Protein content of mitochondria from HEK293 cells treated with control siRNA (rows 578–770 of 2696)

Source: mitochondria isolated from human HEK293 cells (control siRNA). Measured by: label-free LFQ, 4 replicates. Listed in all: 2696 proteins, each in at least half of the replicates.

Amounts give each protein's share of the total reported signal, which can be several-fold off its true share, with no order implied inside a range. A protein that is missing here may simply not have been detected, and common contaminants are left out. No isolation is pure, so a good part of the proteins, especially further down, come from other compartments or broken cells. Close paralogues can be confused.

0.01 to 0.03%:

| symbol | accession | name | known location |
| --- | --- | --- | --- |
| ABCD3 | P28288 | ATP-binding cassette sub-family D member 3 | peroxisome |
| ACLY | P53396 | ATP-citrate synthase | cytoplasm and cytosol |
| ACSF2 | Q96CM8 | Medium-chain acyl-CoA ligase ACSF2, mitochondrial | mitochondrion |
| ACSL3 | O95573 | Fatty acid CoA ligase Acsl3 | mitochondrion and peroxisome |
| ACTN1 | P12814 | Alpha-actinin-1 | cytoplasm and cytoskeleton |
| AKAP1 | Q92667 | A-kinase anchor protein 1, mitochondrial | mitochondrion |
| AKR7A2 | O43488 | Aflatoxin B1 aldehyde reductase member 2 | mitochondrion and Golgi |
| ANXA11 | P50995 | Annexin A11 | cytoplasm and melanosome |
| APMAP | Q9HDC9 | Adipocyte plasma membrane-associated protein | membrane |
| APOO | Q9BUR5 | MICOS complex subunit MIC26 | mitochondrion and secreted |
| ARF3/ARF1 | P61204 | ADP-ribosylation factor 3 | Golgi and cytoplasm |
| ARG2 | P78540 | Arginase-2, mitochondrial | mitochondrion |
| ARL8B | Q9NVJ2 | ADP-ribosylation factor-like protein 8B | late endosome membrane and lysosome |
| ATAD3B | Q5T9A4 | ATPase family AAA domain-containing protein 3B | mitochondrion |
| B2M | P61769 | Beta-2-microglobulin | secreted and cell surface |
| BAK1 | Q16611 | Bcl-2 homologous antagonist/killer | mitochondrion |
| BCKDHB | P21953 | 2-oxoisovalerate dehydrogenase subunit beta, mitochondrial | mitochondrion |
| CADM1 | Q9BY67 | Cell adhesion molecule 1 | cell membrane and synapse |
| CASK | O14936 | Peripheral plasma membrane protein CASK | nucleus and cytoplasm |
| CAT | P04040 | Catalase | peroxisome |
| CCDC51 | Q96ER9 | Mitochondrial potassium channel | mitochondrion |
| CD81 | P60033 | CD81 antigen | cell membrane and basolateral cell membrane |
| CHCHD2/CHCHD2P9 | Q9Y6H1 | Coiled-coil-helix-coiled-coil-helix domain-containing protein 2 | nucleus and mitochondrion |
| COA4 | Q9NYJ1 | Cytochrome c oxidase assembly factor 4 homolog, mitochondrial | mitochondrion |
| COMT | P21964 | Catechol O-methyltransferase | cytoplasm and cell membrane |
| COX7A2L | O14548 | Cytochrome c oxidase subunit 7A2-like, mitochondrial | mitochondrion |
| COX7C | P15954 | Cytochrome c oxidase subunit 7C, mitochondrial | mitochondrion |
| CPD | O75976 | Carboxypeptidase D | cell membrane |
| CREG1 | O75629 | Protein CREG1 | secreted |
| CSE1L | P55060 | Exportin-2 | cytoplasm and nucleus |
| CTNNB1 | P35222 | Catenin beta-1 | cytoplasm and nucleus |
| DDX3X/DDX3Y | O00571 | ATP-dependent RNA helicase DDX3X | cell membrane and nucleus |
| DHODH | Q02127 | Dihydroorotate dehydrogenase (quinone), mitochondrial | mitochondrion |
| DSG2 | Q14126 | Desmoglein-2 | cell membrane and cell junction |
| DSP | P15924 | Desmoplakin | cell junction and desmosome |
| EEF1G | P26641 | Elongation factor 1-gamma |  |
| EMC1 | Q8N766 | ER membrane protein complex subunit 1 | endoplasmic reticulum |
| EPB41 | P11171 | Protein 4.1 | cytoplasm and cytoskeleton |
| EPRS1 | P07814 | Bifunctional glutamate/proline--tRNA ligase | cytoplasm and cytosol |
| ERLIN2 | O94905 | Erlin-2 | endoplasmic reticulum |
| ERP29 | P30040 | Endoplasmic reticulum resident protein 29 | endoplasmic reticulum and melanosome |
| EXD2 | Q9NVH0 | Exonuclease 3'-5' domain-containing protein 2 | mitochondrion and nucleus |
| FAF2 | Q96CS3 | FAS-associated factor 2 | cytoplasm and lipid droplet |
| FAHD2A | Q96GK7 | Oxaloacetate tautomerase FAHD2A, mitochondrial | mitochondrion |
| FDFT1 | P37268 | Squalene synthase | endoplasmic reticulum |
| FLAD1 | Q8NFF5 | FAD synthase | mitochondrion and cytoplasm |
| FXN | Q16595 | Frataxin, mitochondrial | mitochondrion and cytoplasm |
| GART | P22102 | Trifunctional purine biosynthetic protein adenosine-3 |  |
| GDI2 | P50395 | Rab GDP dissociation inhibitor beta | cytoplasm and membrane |
| GFM2 | Q969S9 | Ribosome-releasing factor 2, mitochondrial | mitochondrion |
| GHITM | Q9H3K2 | Growth hormone-inducible transmembrane protein | mitochondrion |
| GNB2 | P62879 | Guanine nucleotide-binding protein G(I)/G(S)/G(T) subunit beta-2 | cytoplasm and perinuclear region |
| GNS | P15586 | N-acetylglucosamine-6-sulfatase | lysosome |
| GOLGB1 | Q14789 | Golgin subfamily B member 1 | Golgi |
| GTPBP10 | A4D1E9 | GTP-binding protein 10 | nucleus and nucleolus |
| GTPBP3 | Q969Y2 | 5-taurinomethyluridine-[tRNA] synthase subunit GTPB3, mitochondrial | mitochondrion and cytoplasm |
| HAGH | Q16775 | Hydroxyacylglutathione hydrolase, mitochondrial | mitochondrion and cytoplasm |
| HM13 | Q8TCT9 | Signal peptide peptidase | endoplasmic reticulum and membrane |
| HNRNPH1 | P31943 | Heterogeneous nuclear ribonucleoprotein H | nucleus and nucleoplasm |
| HNRNPL | P14866 | Heterogeneous nuclear ribonucleoprotein L | nucleus and nucleoplasm |
| HNRNPM | P52272 | Heterogeneous nuclear ribonucleoprotein M | nucleus and nucleolus |
| HSD17B12 | Q53GQ0 | Very-long-chain 3-oxoacyl-CoA reductase | endoplasmic reticulum |
| HTRA2 | O43464 | Serine protease HTRA2, mitochondrial | mitochondrion and endoplasmic reticulum |
| ITPR3 | Q14573 | Inositol 1,4,5-trisphosphate-gated calcium channel ITPR3 | endoplasmic reticulum and cytoplasmic vesicle |
| KARS1 | Q15046 | Lysine--tRNA ligase | cytoplasm and cytosol |
| KGD4 | P82909 | Alpha-ketoglutarate dehydrogenase component 4 | mitochondrion |
| LIN7C | Q9NUP9 | Protein lin-7 homolog C | cell membrane and basolateral cell membrane |
| LMAN1 | P49257 | Protein ERGIC-53 | endoplasmic reticulum and Golgi |
| MACROD1 | Q9BQ69 | ADP-ribose glycohydrolase MACROD1 | nucleus |
| MACROH2A1 | O75367 | Core histone macro-H2A.1 | nucleus and chromosome |
| MALSU1 | Q96EH3 | Mitochondrial assembly of ribosomal large subunit protein 1 | mitochondrion |
| MAN2B1 | O00754 | Lysosomal alpha-mannosidase | lysosome |
| MARCKSL1 | P49006 | MARCKS-related protein | cytoplasm and cytoskeleton |
| MARS2 | Q96GW9 | Methionine--tRNA ligase, mitochondrial | mitochondrion |
| MAVS | Q7Z434 | Mitochondrial antiviral-signaling protein | mitochondrion and peroxisome |
| MCCC1 | Q96RQ3 | Methylcrotonoyl-CoA carboxylase subunit alpha, mitochondrial | mitochondrion |
| MFN2 | O95140 | Mitofusin-2 | mitochondrion |
| MICU1 | Q9BPX6 | Calcium uptake protein 1, mitochondrial | mitochondrion |
| MICU2 | Q8IYU8 | Calcium uptake protein 2, mitochondrial | mitochondrion |
| MOGS | Q13724 | Mannosyl-oligosaccharide glucosidase | endoplasmic reticulum |
| MRPL14 | Q6P1L8 | Large ribosomal subunit protein uL14m | mitochondrion |
| MRPL20 | Q9BYC9 | Large ribosomal subunit protein bL20m | mitochondrion |
| MRPL23 | Q16540 | Large ribosomal subunit protein uL23m | mitochondrion |
| MRPL27 | Q9P0M9 | Large ribosomal subunit protein bL27m | mitochondrion |
| MRPL43 | Q8N983 | Large ribosomal subunit protein mL43 | mitochondrion |
| MRPL48 | Q96GC5 | Large ribosomal subunit protein mL48 | mitochondrion |
| MRPL55 | Q7Z7F7 | Large ribosomal subunit protein mL55 | mitochondrion |
| MRPS14 | O60783 | Small ribosomal subunit protein uS14m | mitochondrion |
| MRPS16 | Q9Y3D3 | Small ribosomal subunit protein bS16m | mitochondrion |
| MRPS18A | Q9NVS2 | Large ribosomal subunit protein mL66 | mitochondrion |
| MRPS24 | Q96EL2 | Small ribosomal subunit protein uS3m | mitochondrion |
| MRPS26 | Q9BYN8 | Small ribosomal subunit protein mS26 | mitochondrion |
| MRPS33 | Q9Y291 | Small ribosomal subunit protein mS33 | mitochondrion |
| MRRF | Q96E11 | Ribosome-recycling factor, mitochondrial | mitochondrion |
| MTARC1 | Q5VT66 | Mitochondrial amidoxime-reducing component 1 | mitochondrion and membrane |
| MTDH | Q86UE4 | Protein LYRIC | endoplasmic reticulum and nucleus |
| MYO1B | O43795 | Unconventional myosin-Ib |  |
| MYO1D | O94832 | Unconventional myosin-Id | cytoplasm and perikaryon |
| NARS2 | Q96I59 | Asparaginyl-tRNA synthetase | mitochondrion |
| NDUFA2 | O43678 | NADH dehydrogenase [ubiquinone] 1 alpha subcomplex subunit 2 | mitochondrion |
| NDUFA6 | P56556 | NADH dehydrogenase [ubiquinone] 1 alpha subcomplex subunit 6 | mitochondrion |
| NDUFAF1 | Q9Y375 | Complex I intermediate-associated protein 30, mitochondrial | mitochondrion |
| NDUFB4 | O95168 | NADH dehydrogenase [ubiquinone] 1 beta subcomplex subunit 4 | mitochondrion |
| NDUFB6 | O95139 | NADH dehydrogenase [ubiquinone] 1 beta subcomplex subunit 6 | mitochondrion |
| NDUFB7 | P17568 | NADH dehydrogenase [ubiquinone] 1 beta subcomplex subunit 7 | mitochondrion |
| NDUFC2/NDUFC2-KCTD14 | O95298 | NADH dehydrogenase [ubiquinone] 1 subunit C2 | mitochondrion |
| NFU1 | Q9UMS0 | NFU1 iron-sulfur cluster scaffold homolog, mitochondrial | mitochondrion and cytoplasm |
| NLN | Q9BYT8 | Neurolysin, mitochondrial | mitochondrion and cytoplasm |
| NME4 | O00746 | Nucleoside diphosphate kinase, mitochondrial | mitochondrion |
| NSF | P46459 | Vesicle-fusing ATPase | cytoplasm |
| NSUN2 | Q08J23 | RNA cytosine C(5)-methyltransferase NSUN2 | nucleus and nucleolus |
| NT5C3A | Q9H0P0 | Cytosolic 5'-nucleotidase 3A | cytoplasm and endoplasmic reticulum |
| NUBPL | Q8TB37 | Iron-sulfur cluster transfer protein NUBPL | mitochondrion |
| NUP210 | Q8TEM1 | Nuclear pore membrane glycoprotein 210 | nucleus and nuclear pore complex |
| OCIAD2 | Q56VL3 | OCIA domain-containing protein 2 | endosome and mitochondrion |
| PA2G4 | Q9UQ80 | Proliferation-associated protein 2G4 | cytoplasm and nucleus |
| PCBP1 | Q15365 | Poly(rC)-binding protein 1 | nucleus and cytoplasm |
| PCBP2 | Q15366 | Poly(rC)-binding protein 2 | nucleus and cytoplasm |
| PCCA | P05165 | Propionyl-CoA carboxylase alpha chain, mitochondrial | mitochondrion |
| PDE12 | Q6L8Q7 | 2',5'-phosphodiesterase 12 | mitochondrion |
| PDK1 | Q15118 | [Pyruvate dehydrogenase (acetyl-transferring)] kinase isozyme 1, mitochondrial | mitochondrion |
| PDK3 | Q15120 | [Pyruvate dehydrogenase (acetyl-transferring)] kinase isozyme 3, mitochondrial | mitochondrion |
| PGD | P52209 | 6-phosphogluconate dehydrogenase, decarboxylating | cytoplasm |
| PLD3 | Q8IV08 | 5'-3' exonuclease PLD3 | endoplasmic reticulum and lysosome |
| PLOD1 | Q02809 | Procollagen-lysine,2-oxoglutarate 5-dioxygenase 1 | rough endoplasmic reticulum membrane |
| POLG | P54098 | DNA polymerase subunit gamma-1 | mitochondrion |
| POR | P16435 | NADPH--cytochrome P450 reductase | endoplasmic reticulum |
| PPOX | P50336 | Protoporphyrinogen oxidase | mitochondrion |
| PPT1 | P50897 | Palmitoyl-protein thioesterase 1 | lysosome and secreted |
| PRDX6 | P30041 | Peroxiredoxin-6 | cytoplasm and lysosome |
| PRORP | O15091 | Mitochondrial ribonuclease P catalytic subunit | mitochondrion |
| PTGES3 | Q15185 | Prostaglandin E synthase 3 | cytoplasm |
| PTK7 | Q13308 | Inactive tyrosine-protein kinase 7 | membrane and cell junction |
| QRSL1 | Q9H0R6 | Glutamyl-tRNA(Gln) amidotransferase subunit A, mitochondrial | mitochondrion |
| RAB10 | P61026 | Ras-related protein Rab-10 | cytoplasmic vesicle membrane and Golgi |
| RAB14 | P61106 | Ras-related protein Rab-14 | recycling endosome and early endosome membrane |
| RAB21 | Q9UL25 | Ras-related protein Rab-21 | endoplasmic reticulum and Golgi |
| RAB2A | P61019 | Ras-related protein Rab-2A | endoplasmic reticulum and melanosome |
| RAB8A | P61006 | Ras-related protein Rab-8A | cell membrane and Golgi |
| RACGAP1 | Q9H0H5 | Rac GTPase-activating protein 1 | nucleus and cytoplasm |
| RAN | P62826 | GTP-binding nuclear protein Ran | nucleus and cytoplasm |
| RANGAP1 | P46060 | Ran GTPase-activating protein 1 | cytoplasm and nucleus |
| RCC1L | Q96I51 | RCC1-like G exchanging factor-like protein | mitochondrion |
| RCN1 | Q15293 | Reticulocalbin-1 | endoplasmic reticulum |
| RCN2 | Q14257 | Reticulocalbin-2 | endoplasmic reticulum |
| RHOT1 | Q8IXI2 | Mitochondrial Rho GTPase 1 | mitochondrion |
| RPL10 | P27635 | Large ribosomal subunit protein uL16 | cytoplasm |
| RPL13 | P26373 | Large ribosomal subunit protein eL13 | cytoplasm |
| RPL15 | P61313 | Large ribosomal subunit protein eL15 | cytoplasm |
| RPL17 | P18621 | Large ribosomal subunit protein uL22 | cytoplasm |
| RPL18 | Q07020 | Large ribosomal subunit protein eL18 | cytoplasm and cytosol |
| RPL19 | P84098 | Large ribosomal subunit protein eL19 | cytoplasm |
| RPL3 | P39023 | Large ribosomal subunit protein uL3 | nucleus and nucleolus |
| RPL7 | P18124 | Large ribosomal subunit protein uL30 | cytoplasm |
| RPL7A | P62424 | Large ribosomal subunit protein eL8 | cytoplasm |
| RPL8 | P62917 | Large ribosomal subunit protein uL2 | cytoplasm |
| RPLP1 | P05386 | Large ribosomal subunit protein P1 |  |
| RPS2 | P15880 | Small ribosomal subunit protein uS5 | cytoplasm and nucleus |
| RPS3 | P23396 | Small ribosomal subunit protein uS3 | cytoplasm and nucleus |
| RPS3A | P61247 | Small ribosomal subunit protein eS1 | cytoplasm and nucleus |
| RTN4 | Q9NQC3 | Reticulon-4 | endoplasmic reticulum and cell membrane |
| SCARB1 | Q8WTV0 | Scavenger receptor class B member 1 | cell membrane and membrane |
| SCRIB | Q14160 | Protein scribble homolog | cell membrane and cell junction |
| SERBP1 | Q8NC51 | SERPINE1 mRNA-binding protein 1 | cytoplasm and nucleus |
| SFXN4 | Q6P4A7 | Sideroflexin-4 | mitochondrion |
| SLC12A2 | P55011 | Solute carrier family 12 member 2 | basolateral cell membrane |
| SLC25A12 | O75746 | Electrogenic aspartate/glutamate antiporter SLC25A12, mitochondrial | mitochondrion |
| SNAP23 | O00161 | Synaptosomal-associated protein 23 | cell membrane and synapse |
| SRPRB | Q9Y5M8 | Signal recognition particle receptor subunit beta | endoplasmic reticulum |
| SSR1 | P43307 | Translocon-associated protein subunit alpha | endoplasmic reticulum |
| SYNCRIP | O60506 | Heterogeneous nuclear ribonucleoprotein Q | cytoplasm and microsome |
| TCP1 | P17987 | T-complex protein 1 subunit alpha | cytoplasm and cytosol |
| TFRC | P02786 | Transferrin receptor protein 1 | cell membrane and melanosome |
| TIMM10 | P62072 | Mitochondrial import inner membrane translocase subunit Tim10 | mitochondrion |
| TIMM23 | O14925 | Mitochondrial import inner membrane translocase subunit Tim23 | mitochondrion |
| TIMMDC1 | Q9NPL8 | Complex I assembly factor TIMMDC1, mitochondrial | mitochondrion |
| TJP1 | Q07157 | Tight junction protein 1 | cell membrane and cell junction |
| TLN1 | Q9Y490 | Talin-1 | cell projection and ruffle membrane |
| TMEM256 | Q8N2U0 | Transmembrane protein 256 | membrane |
| TMEM43 | Q9BTV4 | Transmembrane protein 43 | endoplasmic reticulum and nucleus |
| TMPO | P42166 | Lamina-associated polypeptide 2, isoform alpha | nucleus and chromosome |
| TOMM5 | Q8N4H5 | Mitochondrial import receptor subunit TOM5 homolog | mitochondrion |
| TPM3 | P06753 | Tropomyosin alpha-3 chain | cytoplasm and cytoskeleton |
| UBE2N/UBE2NL | P61088 | Ubiquitin-conjugating enzyme E2 N | nucleus and cytoplasm |
| UFL1 | O94874 | E3 UFM1-protein ligase 1 | endoplasmic reticulum and cytoplasm |
| UQCC1 | Q9NVA1 | Ubiquinol-cytochrome c reductase complex assembly factor 1 | mitochondrion and cytoplasmic vesicle |
| UQCR10 | Q9UDW1 | Cytochrome b-c1 complex subunit 9 | mitochondrion |
| UTRN | P46939 | Utrophin | postsynaptic cell membrane and cytoplasm |
| VAPB | O95292 | Vesicle-associated membrane protein-associated protein B/C | endoplasmic reticulum |
| VARS2 | Q5ST30 | Valine--tRNA ligase, mitochondrial | mitochondrion |
| VAT1 | Q99536 | Synaptic vesicle membrane protein VAT-1 homolog | cytoplasm and mitochondrion |
| YBEY | P58557 | Endoribonuclease YbeY | nucleus |
| ZMPSTE24 | O75844 | CAAX prenyl protease 1 homolog | endoplasmic reticulum and nucleus |